Proteome of serum-starved parental MCF7 human breast cancer cells (rows 1–499 of 7986)

MCF7 is an estrogen receptor-positive, luminal A breast cancer cell line that depends on estradiol for growth. These parental cells were grown in medium containing estradiol, starved of serum for 24 hours and lysed without further stimulation, so they serve as the resting baseline of a growth-factor time course. Whole-cell lysates were digested and measured by data-independent acquisition mass spectrometry.

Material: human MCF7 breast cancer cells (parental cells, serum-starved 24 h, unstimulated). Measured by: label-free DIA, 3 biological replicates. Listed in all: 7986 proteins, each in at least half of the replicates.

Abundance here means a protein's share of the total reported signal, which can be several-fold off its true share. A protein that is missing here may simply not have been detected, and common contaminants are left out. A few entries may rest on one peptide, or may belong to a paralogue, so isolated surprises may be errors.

gene,protein name,share (%)
KRT8,"Keratin, type II cytoskeletal 8",6.1
H4C1,Histone H4,5.8
KRT19,"Keratin, type I cytoskeletal 19",2.1
GAPDH,Glyceraldehyde-3-phosphate dehydrogenase,1.5
KRT18,"Keratin, type I cytoskeletal 18",1.3
PPIA,Peptidyl-prolyl cis-trans isomerase A,1.3
HSPB1,Heat shock protein beta-1,0.9
TRAP1,"Heat shock protein 75 kDa, mitochondrial",0.87
MIF,Macrophage migration inhibitory factor,0.76
HNRNPA2B1,Heterogeneous nuclear ribonucleoproteins A2/B1,0.7
H1-5,Histone H1.5,0.69
PFN1,Profilin-1,0.67
PRDX1,Peroxiredoxin-1,0.65
CFL1,Cofilin-1,0.64
RAN,GTP-binding nuclear protein Ran,0.57
LDHA,L-lactate dehydrogenase A chain,0.55
PKM,Pyruvate kinase PKM,0.52
HSP90AB1,Heat shock protein HSP 90-beta,0.51
HSPA8,Heat shock cognate 71 kDa protein,0.5
HNRNPC,Heterogeneous nuclear ribonucleoproteins C1/C2,0.48
HSPD1,"60 kDa heat shock protein, mitochondrial",0.43
TUBB,Tubulin beta chain,0.43
HSPE1,"10 kDa heat shock protein, mitochondrial",0.41
EEF2,Elongation factor 2,0.41
NPM1,Nucleophosmin,0.41
TPI1,Triosephosphate isomerase,0.4
PRDX6,Peroxiredoxin-6,0.4
YWHAZ,14-3-3 protein zeta/delta,0.39
HMGB1,High mobility group protein B1,0.35
NCL,Nucleolin,0.35
ALDOA,Fructose-bisphosphate aldolase A,0.31
RPS18,Small ribosomal subunit protein uS13,0.3
ATP5F1A,"ATP synthase F(1) complex subunit alpha, mitochondrial",0.29
EEF1G,Elongation factor 1-gamma,0.28
HSP90AA1,Heat shock protein HSP 90-alpha,0.28
HNRNPU,Heterogeneous nuclear ribonucleoprotein U,0.27
MDH2,"Malate dehydrogenase, mitochondrial",0.26
NME1,Nucleoside diphosphate kinase A,0.25
HNRNPK,Heterogeneous nuclear ribonucleoprotein K,0.25
FASN,Fatty acid synthase,0.24
RPS16,Small ribosomal subunit protein uS9,0.24
TXN,Thioredoxin,0.24
RPS25,Small ribosomal subunit protein eS25,0.24
RPS7,Small ribosomal subunit protein eS7,0.24
HSP90B1,Endoplasmin,0.23
AHCY,Adenosylhomocysteinase,0.23
ATP5F1B,"ATP synthase F(1) complex subunit beta, mitochondrial",0.23
MDH1,"Malate dehydrogenase, cytoplasmic",0.22
PGK1,Phosphoglycerate kinase 1,0.22
HSPA1A/HSPA1B,Heat shock 70 kDa protein 1A,0.22
GPI,Glucose-6-phosphate isomerase,0.21
RPL27,Large ribosomal subunit protein eL27,0.21
RPS15A,Small ribosomal subunit protein uS8,0.21
RPL6,Large ribosomal subunit protein eL6,0.21
EEF1B2,Elongation factor 1-beta,0.2
RPL7A,Large ribosomal subunit protein eL8,0.2
PCBP1,Poly(rC)-binding protein 1,0.2
RACK1,Small ribosomal subunit protein RACK1,0.2
PPIB,Peptidyl-prolyl cis-trans isomerase B,0.19
PRDX2,Peroxiredoxin-2,0.19
SLC3A2,Amino acid transporter heavy chain SLC3A2,0.19
RPS9,Small ribosomal subunit protein uS4,0.19
RPS19,Small ribosomal subunit protein eS19,0.18
SLC25A5,ADP/ATP translocase 2,0.18
RPL12,Large ribosomal subunit protein uL11,0.18
PEBP1,Phosphatidylethanolamine-binding protein 1,0.18
RPS3,Small ribosomal subunit protein uS3,0.18
RPS14,Small ribosomal subunit protein uS11,0.18
CLTC,Clathrin heavy chain 1,0.18
P4HB,Protein disulfide-isomerase,0.18
RPS20,Small ribosomal subunit protein uS10,0.18
UPF2,Regulator of nonsense transcripts 2,0.17
RPS13,Small ribosomal subunit protein uS15,0.17
EIF4A1,Eukaryotic initiation factor 4A-I,0.17
RPL27A,Large ribosomal subunit protein uL15,0.17
RPS23,Small ribosomal subunit protein uS12,0.17
YWHAE,14-3-3 protein epsilon,0.16
TRIM28,Transcription intermediary factor 1-beta,0.16
ANXA5,Annexin A5,0.16
VDAC2,Non-selective voltage-gated ion channel VDAC2,0.16
RPL13,Large ribosomal subunit protein eL13,0.16
EEF1D,Elongation factor 1-delta,0.16
RPS2,Small ribosomal subunit protein uS5,0.16
S100A11,Protein S100-A11,0.16
PHB1,Prohibitin 1,0.16
CCT2,T-complex protein 1 subunit beta,0.16
S100A13,Protein S100-A13,0.16
RPS4X,"Small ribosomal subunit protein eS4, X isoform",0.15
ASS1,Argininosuccinate synthase,0.15
RPLP2,Large ribosomal subunit protein P2,0.15
TKT,Transketolase,0.15
RPL23,Large ribosomal subunit protein uL14,0.15
YWHAQ,14-3-3 protein theta,0.15
PARK7,Parkinson disease protein 7,0.15
RPL35,Large ribosomal subunit protein uL29,0.15
SRSF3,Serine/arginine-rich splicing factor 3,0.15
POLD1,DNA polymerase delta catalytic subunit,0.15
RPL31,Large ribosomal subunit protein eL31,0.15
RPL11,Large ribosomal subunit protein uL5,0.15
RPS3A,Small ribosomal subunit protein eS1,0.15
RPS8,Small ribosomal subunit protein eS8,0.15
RPL8,Large ribosomal subunit protein uL2,0.14
PSME1,Proteasome activator complex subunit 1,0.14
RPL7,Large ribosomal subunit protein uL30,0.14
PDIA6,Protein disulfide-isomerase A6,0.14
RPS12,Small ribosomal subunit protein eS12,0.14
CCT8,T-complex protein 1 subunit theta,0.14
CANX,Calnexin,0.14
HNRNPAB,Heterogeneous nuclear ribonucleoprotein A/B,0.14
LRRC59,Leucine-rich repeat-containing protein 59,0.14
HSPA5,Endoplasmic reticulum chaperone BiP,0.14
ACTB,"Actin, cytoplasmic 1",0.14
TUBB4B,Tubulin beta-4B chain,0.14
APRT,Adenine phosphoribosyltransferase,0.14
RPS5,Small ribosomal subunit protein uS7,0.14
RPL22,Large ribosomal subunit protein eL22,0.13
RPL38,Large ribosomal subunit protein eL38,0.13
RAB17,Ras-related protein Rab-17,0.13
LMNA,Prelamin-A/C,0.13
BANF1,Barrier-to-autointegration factor,0.13
MTHFD1,"C-1-tetrahydrofolate synthase, cytoplasmic",0.13
HSPA9,"Stress-70 protein, mitochondrial",0.13
VDAC1,Non-selective voltage-gated ion channel VDAC1,0.13
RPL4,Large ribosomal subunit protein uL4,0.13
YWHAB,14-3-3 protein beta/alpha,0.13
RPL3,Large ribosomal subunit protein uL3,0.13
PPA1,Inorganic pyrophosphatase,0.13
LMNB1,Lamin-B1,0.12
RPS21,Small ribosomal subunit protein eS21,0.12
PTGES3,Prostaglandin E synthase 3,0.12
RPL24,Large ribosomal subunit protein eL24,0.12
RPL10A,Large ribosomal subunit protein uL1,0.12
CCT3,T-complex protein 1 subunit gamma,0.12
NHERF1,Na(+)/H(+) exchange regulatory cofactor NHE-RF1,0.12
FKBP4,Peptidyl-prolyl cis-trans isomerase FKBP4,0.12
PDIA3,Protein disulfide-isomerase A3,0.12
RPL15,Large ribosomal subunit protein eL15,0.11
PRDX3,"Thioredoxin-dependent peroxide reductase, mitochondrial",0.11
CCT4,T-complex protein 1 subunit delta,0.11
H2AC21,Histone H2A type 2-B,0.11
RPL14,Large ribosomal subunit protein eL14,0.11
CTSD,Cathepsin D,0.11
TALDO1,Transaldolase,0.11
TUFM,"Elongation factor Tu, mitochondrial",0.11
GSTM3,Glutathione S-transferase Mu 3,0.11
CSE1L,Exportin-2,0.11
HNRNPA3,Heterogeneous nuclear ribonucleoprotein A3,0.11
PA2G4,Proliferation-associated protein 2G4,0.11
CACYBP,Calcyclin-binding protein,0.11
SNRPD3,Small nuclear ribonucleoprotein Sm D3,0.11
HMGB2,High mobility group protein B2,0.11
SYNCRIP,Heterogeneous nuclear ribonucleoprotein Q,0.11
PHB2,Prohibitin-2,0.1
ILF3,Interleukin enhancer-binding factor 3,0.1
CKMT1A,"Creatine kinase U-type, mitochondrial",0.1
ESD,S-formylglutathione hydrolase,0.1
NAP1L1,Nucleosome assembly protein 1-like 1,0.1
PGK2,Phosphoglycerate kinase 2,0.1
GSTO1,Glutathione S-transferase omega-1,0.099
XRCC5,X-ray repair cross-complementing protein 5,0.098
MAOA,Amine oxidase [flavin-containing] A,0.098
NONO,Non-POU domain-containing octamer-binding protein,0.098
LAMP2,Lysosome-associated membrane glycoprotein 2,0.098
ENO1,Alpha-enolase,0.097
BLVRB,Flavin reductase (NADPH),0.097
RUVBL2,RuvB-like 2,0.097
SFPQ,"Splicing factor, proline- and glutamine-rich",0.096
GDI2,Rab GDP dissociation inhibitor beta,0.096
PCBP2,Poly(rC)-binding protein 2,0.096
ENTPD2,Ectonucleoside triphosphate diphosphohydrolase 2,0.095
SHMT2,"Serine hydroxymethyltransferase, mitochondrial",0.095
G6PD,Glucose-6-phosphate 1-dehydrogenase,0.094
HNRNPM,Heterogeneous nuclear ribonucleoprotein M,0.094
KPNB1,Importin subunit beta-1,0.094
CLIC1,Chloride intracellular channel protein 1,0.094
XRCC6,X-ray repair cross-complementing protein 6,0.094
TAGLN2,Transgelin-2,0.093
STIP1,Stress-induced-phosphoprotein 1,0.093
SNRPD2,Small nuclear ribonucleoprotein Sm D2,0.093
CCT7,T-complex protein 1 subunit eta,0.093
RAB7A,Ras-related protein Rab-7a,0.093
HNRNPL,Heterogeneous nuclear ribonucleoprotein L,0.092
ARHGDIA,Rho GDP-dissociation inhibitor 1,0.092
TPD52L2,Tumor protein D54,0.092
RPL9,Large ribosomal subunit protein uL6,0.092
GANAB,Neutral alpha-glucosidase AB,0.092
FBP1,"Fructose-1,6-bisphosphatase 1",0.091
HDGF,Hepatoma-derived growth factor,0.091
H2AZ1/H2AZ2,Histone H2A.Z,0.091
LGALS1,Galectin-1,0.09
VCP,Transitional endoplasmic reticulum ATPase,0.09
APEX1,DNA repair nuclease/redox regulator APEX1,0.09
RPL29,Large ribosomal subunit protein eL29,0.09
SLC7A5,Large neutral amino acids transporter small subunit 1,0.09
PGD,"6-phosphogluconate dehydrogenase, decarboxylating",0.089
CSTB,Cystatin-B,0.089
ATIC,Bifunctional purine biosynthesis protein ATIC,0.088
RPS24,Small ribosomal subunit protein eS24,0.088
PDIA4,Protein disulfide-isomerase A4,0.088
FAU,Ubiquitin-like FUBI-ribosomal protein eS30 fusion protein,0.087
PSMA1,Proteasome subunit alpha type-1,0.087
RPL17,Large ribosomal subunit protein uL22,0.087
RPLP0,Large ribosomal subunit protein uL10,0.086
RPS11,Small ribosomal subunit protein uS17,0.086
RPL30,Large ribosomal subunit protein eL30,0.086
PSMA4,Proteasome subunit alpha type-4,0.086
DDX5,Probable ATP-dependent RNA helicase DDX5,0.086
SLC25A3,Solute carrier family 25 member 3,0.086
DHX9,ATP-dependent RNA helicase A,0.085
CS,"Citrate synthase, mitochondrial",0.084
NUCKS1,Nuclear ubiquitous casein and cyclin-dependent kinase substrate 1,0.083
RPL18,Large ribosomal subunit protein eL18,0.083
UBA1,Ubiquitin-like modifier-activating enzyme 1,0.082
STARD10,START domain-containing protein 10,0.081
PSMA6,Proteasome subunit alpha type-6,0.081
RPS10,Small ribosomal subunit protein eS10,0.08
FUBP1,Far upstream element-binding protein 1,0.08
IDH2,"Isocitrate dehydrogenase [NADP], mitochondrial",0.08
CCT5,T-complex protein 1 subunit epsilon,0.08
COMT,Catechol O-methyltransferase,0.08
ERP29,Endoplasmic reticulum resident protein 29,0.08
CORO1B,Coronin-1B,0.079
HADHB,"Trifunctional enzyme subunit beta, mitochondrial",0.079
KHSRP,Far upstream element-binding protein 2,0.078
RPL23A,Large ribosomal subunit protein uL23,0.078
EIF4A3,Eukaryotic initiation factor 4A-III,0.078
SUB1,Activated RNA polymerase II transcriptional coactivator p15,0.077
PTBP1,Polypyrimidine tract-binding protein 1,0.077
TPT1,Translationally-controlled tumor protein,0.077
MYL6,Myosin light polypeptide 6,0.077
EIF3B,Eukaryotic translation initiation factor 3 subunit B,0.076
U2AF2,Splicing factor U2AF 65 kDa subunit,0.076
SRSF7,Serine/arginine-rich splicing factor 7,0.075
ILF2,Interleukin enhancer-binding factor 2,0.075
EWSR1,RNA-binding protein EWS,0.075
PRKCSH,Glucosidase 2 subunit beta,0.075
S100A6,Protein S100-A6,0.074
RPS28,Small ribosomal subunit protein eS28,0.074
RPS17,Small ribosomal subunit protein eS17,0.074
RPL19,Large ribosomal subunit protein eL19,0.073
CCT6A,T-complex protein 1 subunit zeta,0.073
NACA,"Nascent polypeptide-associated complex subunit alpha, muscle-specific form",0.073
LRPPRC,"Leucine-rich PPR motif-containing protein, mitochondrial",0.072
MACROH2A1,Core histone macro-H2A.1,0.072
ARMT1,Damage-control phosphatase ARMT1,0.072
RPL21,Large ribosomal subunit protein eL21,0.071
RPL18A,Large ribosomal subunit protein eL20,0.071
HNRNPF,Heterogeneous nuclear ribonucleoprotein F,0.071
RPL5,Large ribosomal subunit protein uL18,0.071
RUVBL1,RuvB-like 1,0.071
TXNDC17,Thioredoxin domain-containing protein 17,0.07
RPLP1,Large ribosomal subunit protein P1,0.07
KARS1,Lysine--tRNA ligase,0.07
FABP5,Fatty acid-binding protein 5,0.07
RPL34,Large ribosomal subunit protein eL34,0.069
CBX3,Chromobox protein homolog 3,0.069
ISOC1,Isochorismatase domain-containing protein 1,0.069
RCC1,Regulator of chromosome condensation,0.069
PCNA,Proliferating cell nuclear antigen,0.068
GOT2,"Aspartate aminotransferase, mitochondrial",0.068
HSD17B10,3-hydroxyacyl-CoA dehydrogenase type-2,0.068
RANBP1,Ran-specific GTPase-activating protein,0.067
SRM,Spermidine synthase,0.066
YBX1,Y-box-binding protein 1,0.066
NME2,Nucleoside diphosphate kinase B,0.066
CDV3,Protein CDV3 homolog,0.066
ATP5F1C,"ATP synthase F(1) complex subunit gamma, mitochondrial",0.065
PSMB6,Proteasome subunit beta type-6,0.065
TOP1,DNA topoisomerase 1,0.065
IMPDH2,Inosine-5'-monophosphate dehydrogenase 2,0.065
AHNAK,Neuroblast differentiation-associated protein AHNAK,0.065
PAFAH1B3,Platelet-activating factor acetylhydrolase IB subunit alpha1,0.065
RPSA,Small ribosomal subunit protein uS2,0.064
PSMA7,Proteasome subunit alpha type-7,0.064
YWHAG,14-3-3 protein gamma,0.063
DDX39B,Spliceosome RNA helicase DDX39B,0.063
SND1,Staphylococcal nuclease domain-containing protein 1,0.063
RPL10,Large ribosomal subunit protein uL16,0.063
RCC2,Protein RCC2,0.062
PSMA5,Proteasome subunit alpha type-5,0.061
PRDX5,"Peroxiredoxin-5, mitochondrial",0.061
ALYREF,THO complex subunit 4,0.06
TCP1,T-complex protein 1 subunit alpha,0.06
DSTN,Destrin,0.06
UBE2V1,Ubiquitin-conjugating enzyme E2 variant 1,0.06
HINT1,Adenosine 5'-monophosphoramidase HINT1,0.06
NEDD8,Ubiquitin-like protein NEDD8,0.06
PRKDC,DNA-dependent protein kinase catalytic subunit,0.059
ETFA,"Electron transfer flavoprotein subunit alpha, mitochondrial",0.059
DDOST,Dolichyl-diphosphooligosaccharide--protein glycosyltransferase 48 kDa subunit,0.059
ATP5PO,"ATP synthase peripheral stalk subunit OSCP, mitochondrial",0.059
TMPO,"Lamina-associated polypeptide 2, isoform alpha",0.059
CALR,Calreticulin,0.059
TUBB3,Tubulin beta-3 chain,0.059
OLA1,Obg-like ATPase 1,0.059
PTMS,Parathymosin,0.059
PHGDH,D-3-phosphoglycerate dehydrogenase,0.058
ETFB,Electron transfer flavoprotein subunit beta,0.058
ETF1,Eukaryotic peptide chain release factor subunit 1,0.058
FLNB,Filamin-B,0.058
HSPH1,Heat shock protein 105 kDa,0.058
TBCA,Tubulin-specific chaperone A,0.058
ADH5,Alcohol dehydrogenase class-3,0.058
EIF2S1,Eukaryotic translation initiation factor 2 subunit 1,0.057
RPN1,Dolichyl-diphosphooligosaccharide--protein glycosyltransferase subunit 1,0.057
C1QBP,"Complement component 1 Q subcomponent-binding protein, mitochondrial",0.057
TUBB6,Tubulin beta-6 chain,0.057
CYC1,"Cytochrome c1, heme protein, mitochondrial",0.057
UQCRC1,"Cytochrome b-c1 complex subunit 1, mitochondrial",0.057
CDC42,Cell division control protein 42 homolog,0.056
ACLY,ATP-citrate synthase,0.056
ANP32B,Acidic leucine-rich nuclear phosphoprotein 32 family member B,0.056
SSBP1,"Single-stranded DNA-binding protein, mitochondrial",0.055
HNRNPA0,Heterogeneous nuclear ribonucleoprotein A0,0.055
DCXR,L-xylulose reductase,0.055
SARS1,"Serine--tRNA ligase, cytoplasmic",0.055
RAD23B,UV excision repair protein RAD23 homolog B,0.055
COX4I1,"Cytochrome c oxidase subunit 4 isoform 1, mitochondrial",0.055
PGAM1,Phosphoglycerate mutase 1,0.054
BLVRA,Biliverdin reductase A,0.054
PSMB4,Proteasome subunit beta type-4,0.054
ARPC4,Actin-related protein 2/3 complex subunit 4,0.054
SRSF1,Serine/arginine-rich splicing factor 1,0.054
ECHS1,"Enoyl-CoA hydratase, mitochondrial",0.054
PSMA3,Proteasome subunit alpha type-3,0.054
HNRNPUL2,Heterogeneous nuclear ribonucleoprotein U-like protein 2,0.053
H1-0,Histone H1.0,0.053
PABPC1,Polyadenylate-binding protein 1,0.053
RPL28,Large ribosomal subunit protein eL28,0.053
KHDRBS1,"KH domain-containing, RNA-binding, signal transduction-associated protein 1",0.053
GOT1,"Aspartate aminotransferase, cytoplasmic",0.052
DDX21,Nucleolar RNA helicase 2,0.051
RPL35A,Large ribosomal subunit protein eL33,0.051
MATR3,Matrin-3,0.051
SERPINH1,Serpin H1,0.051
CAP1,Adenylyl cyclase-associated protein 1,0.051
ACTG1,"Actin, cytoplasmic 2",0.051
NPEPPS,Puromycin-sensitive aminopeptidase,0.051
ELAVL1,ELAV-like protein 1,0.051
MRPS27,Small ribosomal subunit protein mS27,0.05
H3-7,Histone H3-7,0.05
POTEF,POTE ankyrin domain family member F,0.049
FKBP3,Peptidyl-prolyl cis-trans isomerase FKBP3,0.049
PRDX4,Peroxiredoxin-4,0.049
RPL32,Large ribosomal subunit protein eL32,0.049
MCM3,DNA replication licensing factor MCM3,0.049
CNDP2,Cytosolic non-specific dipeptidase,0.049
PPP2R1A,Serine/threonine-protein phosphatase 2A 65 kDa regulatory subunit A alpha isoform,0.048
SERBP1,SERPINE1 mRNA-binding protein 1,0.048
H1-2,Histone H1.2,0.048
GLOD4,Glyoxalase domain-containing protein 4,0.048
CAD,Multifunctional protein CAD,0.047
H1-4,Histone H1.4,0.047
DUT,"Deoxyuridine 5'-triphosphate nucleotidohydrolase, mitochondrial",0.047
SFXN1,Sideroflexin-1,0.047
SKP1,S-phase kinase-associated protein 1,0.047
ERH,Enhancer of rudimentary homolog,0.047
CLPX,"ATP-dependent clpX-like chaperone, mitochondrial",0.047
PPP1CA,Serine/threonine-protein phosphatase PP1-alpha catalytic subunit,0.047
USP14,Ubiquitin carboxyl-terminal hydrolase 14,0.047
PAICS,Bifunctional phosphoribosylaminoimidazole carboxylase/phosphoribosylaminoimidazole succinocarboxamide synthetase,0.046
RNPEP,Aminopeptidase B,0.046
OAT,"Ornithine aminotransferase, mitochondrial",0.046
RARS1,"Arginine--tRNA ligase, cytoplasmic",0.046
EIF3G,Eukaryotic translation initiation factor 3 subunit G,0.046
UBE2N,Ubiquitin-conjugating enzyme E2 N,0.046
USP5,Ubiquitin carboxyl-terminal hydrolase 5,0.045
EIF4H,Eukaryotic translation initiation factor 4H,0.045
SLC25A1,"Tricarboxylate transport protein, mitochondrial",0.045
COPA,Coatomer subunit alpha,0.045
PSMD14,26S proteasome non-ATPase regulatory subunit 14,0.045
EIF5A,Eukaryotic translation initiation factor 5A-1,0.044
RPL13A,Large ribosomal subunit protein uL13,0.044
RPL36,Large ribosomal subunit protein eL36,0.044
UBE2M,NEDD8-conjugating enzyme Ubc12,0.044
IDE,Insulin-degrading enzyme,0.044
DLD,"Dihydrolipoyl dehydrogenase, mitochondrial",0.043
PSMB1,Proteasome subunit beta type-1,0.043
HYOU1,Hypoxia up-regulated protein 1,0.043
MT-CO2,Cytochrome c oxidase subunit 2,0.043
DARS1,"Aspartate--tRNA ligase, cytoplasmic",0.043
PFKP,"ATP-dependent 6-phosphofructokinase, platelet type",0.043
CYCS,Cytochrome c,0.043
SSB,Lupus La protein,0.043
TPM3,Tropomyosin alpha-3 chain,0.043
LMAN2,Vesicular integral-membrane protein VIP36,0.042
DECR1,"2,4-dienoyl-CoA reductase [(3E)-enoyl-CoA-producing], mitochondrial",0.042
CBX1,Chromobox protein homolog 1,0.042
PSAP,Prosaposin,0.042
DDX1,ATP-dependent RNA helicase DDX1,0.042
ATP5PD,"ATP synthase peripheral stalk subunit d, mitochondrial",0.042
LTA4H,Leukotriene A-4 hydrolase,0.042
SNRPA1,U2 small nuclear ribonucleoprotein A',0.042
NUTF2,Nuclear transport factor 2,0.042
HNRNPR,Heterogeneous nuclear ribonucleoprotein R,0.042
GMPS,GMP synthase [glutamine-hydrolyzing],0.041
HSPA4,Heat shock 70 kDa protein 4,0.041
MON1A,Vacuolar fusion protein MON1 homolog A,0.041
KPNA2,Importin subunit alpha-1,0.041
CTTN,Src substrate cortactin,0.041
SRP14,Signal recognition particle 14 kDa protein,0.04
PRPF19,Pre-mRNA-processing factor 19,0.04
PABPN1,Polyadenylate-binding protein 2,0.04
ANXA6,Annexin A6,0.04
CAPZA1,F-actin-capping protein subunit alpha-1,0.04
PNP,Purine nucleoside phosphorylase,0.04
RBMX,"RNA-binding motif protein, X chromosome",0.04
SEPTIN9,Septin-9,0.04
ELOB,Elongin-B,0.04
SNRPD1,Small nuclear ribonucleoprotein Sm D1,0.04
SLC25A24,Mitochondrial adenyl nucleotide antiporter SLC25A24,0.039
COX5A,"Cytochrome c oxidase subunit 5A, mitochondrial",0.039
TMX1,Thioredoxin-related transmembrane protein 1,0.039
SET,Protein SET,0.039
HADHA,"Trifunctional enzyme subunit alpha, mitochondrial",0.039
MYH9,Myosin-9,0.039
IDH1,Isocitrate dehydrogenase [NADP] cytoplasmic,0.039
GART,Trifunctional purine biosynthetic protein adenosine-3,0.038
HNRNPH1,Heterogeneous nuclear ribonucleoprotein H,0.038
SF3B3,Splicing factor 3B subunit 3,0.038
HARS1,"Histidine--tRNA ligase, cytoplasmic",0.038
SF3B1,Splicing factor 3B subunit 1,0.038
RNH1,Ribonuclease inhibitor,0.037
SSRP1,FACT complex subunit SSRP1,0.037
PRPF8,Pre-mRNA-processing-splicing factor 8,0.037
HK1,Hexokinase-1,0.037
PSME2,Proteasome activator complex subunit 2,0.037
HNRNPH3,Heterogeneous nuclear ribonucleoprotein H3,0.037
AARS1,"Alanine--tRNA ligase, cytoplasmic",0.037
DHCR7,7-dehydrocholesterol reductase,0.037
NASP,Nuclear autoantigenic sperm protein,0.037
IARS1,"Isoleucine--tRNA ligase, cytoplasmic",0.037
ACTR3,Actin-related protein 3,0.037
DDT,D-dopachrome decarboxylase,0.037
HNRNPDL,Heterogeneous nuclear ribonucleoprotein D-like,0.037
SNRNP70,U1 small nuclear ribonucleoprotein 70 kDa,0.037
SRSF9,Serine/arginine-rich splicing factor 9,0.037
SF3B2,Splicing factor 3B subunit 2,0.037
CAND1,Cullin-associated NEDD8-dissociated protein 1,0.036
XPO1,Exportin-1,0.036
CAPZB,F-actin-capping protein subunit beta,0.036
HNRNPD,Heterogeneous nuclear ribonucleoprotein D0,0.036
ESYT1,Extended synaptotagmin-1,0.036
ATP1A1,Sodium/potassium-transporting ATPase subunit alpha-1,0.036
PUF60,Poly(U)-binding-splicing factor PUF60,0.036
EIF6,Eukaryotic translation initiation factor 6,0.036
PSMB2,Proteasome subunit beta type-2,0.036
NANS,N-acetylneuraminate-9-phosphate synthase,0.036
NUDT21,Cleavage and polyadenylation specificity factor subunit 5,0.035
SLIRP,"SRA stem-loop-interacting RNA-binding protein, mitochondrial",0.035
CRIP2,Cysteine-rich protein 2,0.035
EIF5,Eukaryotic translation initiation factor 5,0.035
SUGT1,Protein SGT1 homolog,0.035
PCMT1,Protein-L-isoaspartate(D-aspartate) O-methyltransferase,0.035
PSMD4,26S proteasome non-ATPase regulatory subunit 4,0.035
SEPTIN2,Septin-2,0.035
CAPRIN1,Caprin-1,0.035
UBE2I,SUMO-conjugating enzyme UBC9,0.035
CRABP2,Cellular retinoic acid-binding protein 2,0.035
GLRX3,Glutaredoxin-3,0.034
MCM5,DNA replication licensing factor MCM5,0.034
ALDH18A1,Delta-1-pyrroline-5-carboxylate synthase,0.034
AIFM1,"Apoptosis-inducing factor 1, mitochondrial",0.034
ACOT7,Cytosolic acyl coenzyme A thioester hydrolase,0.034
DLST,"Dihydrolipoyllysine-residue succinyltransferase component of 2-oxoglutarate dehydrogenase complex, mitochondrial",0.034
SNRPF,Small nuclear ribonucleoprotein F,0.034
NARS1,"Asparagine--tRNA ligase, cytoplasmic",0.034
ATP6V1F,V-type proton ATPase subunit F,0.034
ACP1,Low molecular weight phosphotyrosine protein phosphatase,0.034
BUB3,Mitotic checkpoint protein BUB3,0.034
PSMC2,26S proteasome regulatory subunit 7,0.034
EIF3A,Eukaryotic translation initiation factor 3 subunit A,0.034
CSDE1,Cold shock domain-containing protein E1,0.034
RPS15,Small ribosomal subunit protein uS19,0.034
ANP32A,Acidic leucine-rich nuclear phosphoprotein 32 family member A,0.033
H1-10,Histone H1.10,0.033
COX6C,Cytochrome c oxidase subunit 6C,0.033
EIF4G1,Eukaryotic translation initiation factor 4 gamma 1,0.033
SARNP,SAP domain-containing ribonucleoprotein,0.033
DDX17,Probable ATP-dependent RNA helicase DDX17,0.033
UFM1,Ubiquitin-fold modifier 1,0.033
ARCN1,Coatomer subunit delta,0.033
DDB1,DNA damage-binding protein 1,0.033
EIF3F,Eukaryotic translation initiation factor 3 subunit F,0.033
HSPB8,Heat shock protein beta-8,0.033
SLC25A6,ADP/ATP translocase 3,0.033
NDUFS6,"NADH dehydrogenase [ubiquinone] iron-sulfur protein 6, mitochondrial",0.033
VAPB,Vesicle-associated membrane protein-associated protein B/C,0.033
PDZK1,Na(+)/H(+) exchange regulatory cofactor NHE-RF3,0.033
FEN1,Flap endonuclease 1,0.033
RPS27A,Ubiquitin-ribosomal protein eS31 fusion protein,0.033
PSMD8,26S proteasome non-ATPase regulatory subunit 8,0.033
FDPS,Farnesyl pyrophosphate synthase,0.033
PSMB7,Proteasome subunit beta type-7,0.033
IDI1,Isopentenyl-diphosphate Delta-isomerase 1,0.033
ADK,Adenosine kinase,0.033
PSMB5,Proteasome subunit beta type-5,0.033
HMGB3,High mobility group protein B3,0.033
CD47,Leukocyte surface antigen CD47,0.033

The most abundant proteins include the simple-epithelium keratins KRT8, KRT18 and KRT19, which mark luminal epithelial cells, alongside histones, glycolytic enzymes such as GAPDH, LDHA and PKM, and major chaperones of the HSP90 and HSP70 families.